**PC P-16:0_20:3**

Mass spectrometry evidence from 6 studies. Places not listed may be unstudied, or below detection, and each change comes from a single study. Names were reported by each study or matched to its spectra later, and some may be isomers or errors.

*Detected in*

- right ventricle (Ovis aries) — 2 studies
- dedifferentiated liposarcoma cells (Homo sapiens) — 1 study
- subcutaneous adipose tissue (Homo sapiens) — 1 study
- visceral adipose tissue (Homo sapiens) — 1 study
- U2OS cells (Homo sapiens) — 1 study
- blood plasma (Mus musculus) — 1 study

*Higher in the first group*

- blood plasma of male C57BL/6 mice; high-fat diet for 10 weeks vs chow diet, both in adult mice: 2.1x (n=10)